**Acylcarnitines in soleus muscle of treated versus untreated diabetic mice**

Acylcarnitines are fatty acids and other acyl groups joined to carnitine so they can be carried into mitochondria for beta-oxidation. The balance between long-chain, medium-chain and short-chain species such as acetylcarnitine reflects how fatty acid oxidation keeps pace with fatty acid supply. Here acylcarnitines were measured by targeted mass spectrometry in the soleus, a slow-twitch oxidative mouse muscle, comparing treated diabetic mice with untreated diabetic mice. The study does not describe how diabetes was induced or what the treatment was.

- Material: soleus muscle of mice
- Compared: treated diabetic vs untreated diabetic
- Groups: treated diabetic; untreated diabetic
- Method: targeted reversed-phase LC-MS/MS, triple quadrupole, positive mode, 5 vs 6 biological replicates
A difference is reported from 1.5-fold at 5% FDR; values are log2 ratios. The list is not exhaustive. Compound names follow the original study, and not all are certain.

Of 29 compounds tested, 13 were higher and 1 lower in “treated diabetic” than in “untreated diabetic”.

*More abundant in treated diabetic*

| molecule | log2 fold change | q |
| --- | --- | --- |
| CAR 18:2 | +2.5 | 0.001 |
| CAR 18:1 | +1.9 | 0.003 |
| CAR 18:0 | +1.7 | 0.005 |
| CAR 20:2 | +1.5 | 0.05 |
| CAR 16:0 | +1.5 | 0.02 |
| CAR 14:2 | +1.5 | 0.005 |
| CAR 16:1 | +1.4 | 0.02 |
| CAR 20:3 | +1.3 | 0.04 |
| CAR 10:1 | +1.1 | 0.01 |
| CAR 14:1 | +1.0 | 0.04 |
| CAR 18:2;OH | +1.0 | 0.05 |
| CAR 8:0 | +0.9 | 0.05 |
| CAR 8:1 | +0.8 | 0.05 |

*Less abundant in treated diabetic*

| compound | log2 fold change | q |
| --- | --- | --- |
| CAR 2:0 | -1.1 | 0.02 |

The largest rises are in long-chain acylcarnitines (C16 to C20, with linoleoyl-, oleoyl- and stearoylcarnitine leading), while medium-chain species rise less and acetylcarnitine falls. Long-chain acylcarnitines rising as acetylcarnitine falls can point to incomplete fatty acid oxidation, but that reading is tentative. Because neither the diabetes model nor the treatment is described, the cause of these shifts cannot be pinned to a specific drug or intervention.